## Cfdp1 Craniofacial development protein 1 in Mus musculus [O88271] (entries 1 to 171 of 342)

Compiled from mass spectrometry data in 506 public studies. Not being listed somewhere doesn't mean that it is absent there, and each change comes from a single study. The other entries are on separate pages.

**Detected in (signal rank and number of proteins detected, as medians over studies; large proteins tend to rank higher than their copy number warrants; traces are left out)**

* lung adenocarcinoma cells; #180 of 5500 (1 study)
* lung tumor-derived cells; #160 of 1800 (1 study)
* CGR8 cells; #450 of 6000 (1 study)
* pluripotent stem cells; #760 of 7000 (1 study)
* Pfa1 cells; #660 of 4100 (1 study)
* embryonic stem cells; #760 of 4900 (26 studies, middle half 610 to 1100)
* marginal zone B cells; #760 of 4900 (1 study)
* splenic marginal zone B cells; #760 of 4900 (1 study)
* BMA3.1A7 cells; #820 of 5500 (1 study)
* MutuDC cells; #900 of 6400 (1 study)
* spermatogonia; #890 of 5900 (2 studies, 870 to 920)
* BV-2 cells; #930 of 6100 (4 studies, 360 to 1200)
* pancreatic epithelial cells; #920 of 5400 (1 study)
* E0771 cells; #990 of 6000 (1 study)
* MPC3 cells; #650 of 2500 (1 study)
* small cell lung cancer cells; #990 of 5700 (1 study)
* microglia; #1100 of 6100 (8 studies, middle half 870 to 1800)
* neuroblastoma tumor; #1300 of 8200 (2 studies)
* spermatocytes; #1200 of 7000 (1 study)
* gastruloids; #990 of 5000 (1 study)
* inhibitory forebrain neurons; #860 of 3800 (1 study)
* midbrain; #1000 of 5100 (1 study)
* head; #1100 of 5800 (1 study)
* CLU177 cells; #950 of 4100 (1 study)
* preCFU-E bone marrow progenitors; #980 of 4400 (1 study)
* mammary tumor cells; #790 of 2800 (2 studies, 590 to 990)
* MH22a cells; #1200 of 6300 (1 study)
* neural progenitor cells; #1000 of 4600 (2 studies, 840 to 1200)
* abscess interface (Mus musculus with Staphylococcus aureus); #720 of 2200 (1 study)
* LM3 cells; #1200 of 5800 (1 study)
* GT1-7 cells; #940 of 3700 (1 study)
* posterior presomitic mesoderm; #1300 of 7400 (1 study)
* spinal cord macrophages; #1400 of 8400 (1 study)
* kidney abscess (Mus musculus with Staphylococcus aureus); #720 of 2100 (1 study)
* anterior presomitic mesoderm; #1400 of 7500 (1 study)
* pancreatic cancer cells; #1400 of 7100 (1 study)
* spinal cord neural stem cells; #1200 of 5400 (1 study)
* MEF cells; #1200 of 5100 (1 study)
* blastocyst; #1100 of 4300 (4 studies, 500 to 1400)
* skin fibroblasts; #1300 of 5400 (1 study)
* embryonic cerebral cortex; #1400 of 6200 (2 studies, 1100 to 1600)
* somites; #1500 of 7500 (1 study)
* hepatocytes; #1100 of 3900 (3 studies, 950 to 2800)
* primary neurons; #1700 of 9200 (1 study)
* immortalized bone marrow-derived macrophages; #1200 of 4400 (5 studies, 950 to 2500)
* neural retina; #1400 of 6200 (2 studies, 1200 to 1600)
* lymph node T cells; #1500 of 7000 (1 study)
* NSC-34 cells; #1400 of 6300 (1 study)
* embryonic fibroblasts; #1300 of 5500 (23 studies, middle half 900 to 1900)
* spinal cord stem cell cultures; #1200 of 4900 (1 study)
* NIH-3T3 cells; #1200 of 4600 (8 studies, middle half 1100 to 1400)
* embryo; #1400 of 5700 (1 study)
* blood progenitor cells; #1600 of 8300 (1 study)
* IMG microglial cells; #1600 of 7700 (2 studies)
* mIMCD-3 cells; #1300 of 5100 (2 studies, 1200 to 1400)
* retina; #1100 of 3800 (14 studies, middle half 830 to 1300)
* intestine; #1600 of 7600 (3 studies, 1500 to 3100)
* neocortex; #1300 of 5100 (1 study)
* KPK cells; #1100 of 3700 (1 study)
* CD8+ T cells; #1500 of 6500 (15 studies, middle half 1100 to 1700)
* Paneth cells (Mus musculus with Salmonella enterica); #1300 of 4600 (1 study)
* Renca cells; #580 of 920 (1 study)
* CD4+ T cells; #1600 of 6600 (8 studies, middle half 1100 to 2000)
* Paneth cells; #1300 of 4600 (1 study)
* femur; #1600 of 6200 (1 study)
* Pfa1 embryonic fibroblasts; #880 of 1900 (1 study)
* C2C12 myoblasts; #840 of 1700 (1 study)
* thymus; #1800 of 7800 (3 studies, 1600 to 2500)
* morula; #1300 of 4300 (2 studies, 940 to 1700)
* CT26 cells; #940 of 2100 (1 study)
* podocytes; #1800 of 7400 (1 study)
* liver sinusoidal endothelial cells; #1700 of 6500 (1 study)
* round spermatids; #1600 of 6100 (2 studies)
* Neuro-2a cells; #1700 of 6900 (3 studies, 1300 to 2300)
* LLC cells; #1500 of 5500 (1 study)
* preMegE bone marrow progenitors; #1400 of 4200 (1 study)
* B cells; #1600 of 6000 (3 studies, 1300 to 2100)
* hematopoietic stem cells; #1500 of 5100 (2 studies, 970 to 2000)
* Ba/F3 cells; #1500 of 4900 (3 studies, 1000 to 1800)
* pre-B cells; #1200 of 3000 (2 studies, 610 to 1700)
* Hepa 1-6 cells; #1700 of 6100 (2 studies, 760 to 2600)
* hepatoma cells; #2000 of 8600 (1 study)
* B16-F10 cells; #1800 of 7400 (1 study)
* spleen; #1800 of 7000 (10 studies, middle half 1500 to 2600)
* cultured hippocampal neurons; #1400 of 4400 (1 study)
* RIL-175 cells; #950 of 1900 (1 study)
* C2C12 cells; #1700 of 6100 (2 studies, 1600 to 1800)
* muscle stem cells; #1700 of 5900 (2 studies, 1300 to 2000)
* B16 cells; #1600 of 5600 (1 study)
* tenocytes; #1700 of 6200 (1 study)
* induced regulatory T cells; #1400 of 3800 (1 study)
* leukemia stem cells; #1800 of 6100 (2 studies, 1100 to 2500)
* RAW264.7 cells; #1600 of 5100 (4 studies, 1400 to 1900)
* spleen B cells; #1800 of 5900 (2 studies, 1600 to 2000)
* cardiac outflow tract; #1900 of 6200 (1 study)
* pelvis; #1800 of 6100 (1 study)
* spleen T cells; #1400 of 3300 (1 study)
* kidney cortex; #1000 of 1800 (1 study)
* forearm bone; #1900 of 6400 (1 study)
* J774A.1 cells; #1800 of 5900 (1 study)
* cerebellum; #1800 of 5700 (8 studies, middle half 1500 to 2400)
* renal proximal tubule cells; #1100 of 2000 (1 study)
* retinal progenitor cells; #1700 of 4700 (1 study)
* large intestine; #2100 of 7300 (1 study)
* naive CD8+ T cells; #1700 of 4700 (2 studies, 1600 to 1800)
* osteoclasts; #1400 of 3400 (1 study)
* activated B cells; #2200 of 7800 (2 studies, 1600 to 2800)
* tail tendon; #1200 of 2300 (1 study)
* cytotoxic T cells; #2000 of 6600 (5 studies, 1500 to 2200)
* immortalized macrophages; #1800 of 4900 (1 study)
* activated T cells; #1200 of 2300 (1 study)
* ovary; #2100 of 6900 (2 studies, 1400 to 2800)
* cancer-associated fibroblasts; #1900 of 5500 (1 study)
* neural stem cells; #1600 of 4000 (3 studies, 1100 to 1800)
* small intestine; #1900 of 5200 (1 study)
* lineage-negative bone marrow cells; #1600 of 4000 (1 study)
* NCU10K cells; #1600 of 3600 (1 study)
* natural killer cells; #1800 of 4600 (2 studies, 1400 to 2200)
* cortical neurons; #2100 of 6000 (5 studies, 720 to 3800)
* LSK hematopoietic stem and progenitor cells; #1000 of 1500 (1 study)
* T cells; #2100 of 6100 (3 studies, 1200 to 2400)
* ML-1 cells; #2300 of 7000 (1 study)
* activated splenocytes; #1900 of 5000 (1 study)
* peritoneal macrophages; #2200 of 6800 (1 study)
* cardiac endothelial cells; #1300 of 2100 (1 study)
* cultured microglia; #2300 of 7000 (1 study)
* EpH4 cells; #1200 of 1800 (1 study)
* primary hepatocytes; #2000 of 4900 (2 studies, 1100 to 2800)
* kidney medullary cells; #1800 of 4200 (1 study)
* forebrain; #2400 of 7600 (1 study)
* pancreatic cancer organoids; #2000 of 5100 (1 study)
* lens; #1600 of 3200 (1 study)
* muscle satellite cells; #1500 of 2700 (1 study)
* hematopoietic progenitor cells; #2300 of 6600 (1 study)
* 8-cell embryo; #1800 of 3900 (2 studies, 1400 to 2200)
* naive CD4+ T cells; #1600 of 3100 (1 study)
* embryo head; #2500 of 7400 (1 study)
* dentate gyrus granule cell layer; #1800 of 3700 (1 study)
* stomach; #2500 of 7700 (3 studies, 2400 to 4800)
* fibroblasts; #2300 of 6400 (2 studies, 1600 to 3000)
* mast cells; #2400 of 6600 (1 study)
* lung fibroblasts; #2500 of 7100 (1 study)
* intestinal organoids; #2200 of 5300 (2 studies, 2000 to 2400)
* cerebral cortex; #2400 of 6600 (9 studies, middle half 2000 to 3200)
* diaphragm; #2300 of 6100 (1 study)
* bone marrow-derived macrophages; #2400 of 6300 (6 studies, 2000 to 3300)
* cortical GFP-negative cells; #1900 of 3900 (2 studies, 1700 to 2000)
* Hoxb8 progenitor cells; #2100 of 4800 (1 study)
* forebrain excitatory neurons; #2100 of 4700 (1 study)
* granulosa cells; #1800 of 3200 (1 study)
* AML cells; #2300 of 5600 (1 study)
* gonadal adipose tissue; #2500 of 6400 (1 study)
* blood basophils; #1900 of 3700 (1 study)
* Th17 cells; #2100 of 4600 (2 studies, 1200 to 3000)
* primary myoblasts; #2200 of 5000 (2 studies, 1700 to 2800)
* lung neutrophils; #1900 of 3800 (1 study)
* RAW264.7 cells (Mus musculus with Streptococcus suis); #1700 of 2800 (1 study)
* bEnd.3 cells; #2300 of 5300 (2 studies, 2300 to 2400)
* AML12 cells; #2000 of 4100 (3 studies, 1500 to 2600)
* subcutaneous white adipose tissue; #2700 of 7100 (2 studies, 2100 to 3200)
* colon; #2800 of 7500 (5 studies, 2000 to 4300)
* paw skin; #2700 of 6900 (2 studies, 2600 to 2800)
* nucleus accumbens; #2400 of 5400 (1 study)
* liver endothelial cells; #2100 of 4100 (1 study)
* testis; #2600 of 6600 (6 studies, 1700 to 3400)
* Hoxb8-FL cells; #1700 of 2600 (1 study)
* KP-1 cells; #2000 of 3600 (1 study)
* kidney; #2700 of 6600 (11 studies, middle half 2200 to 4400)
* sublingual gland; #2100 of 3900 (1 study)
* bone marrow pro/pre-B cells; #2200 of 4200 (1 study)
* cortical cultures; #2200 of 4200 (1 study)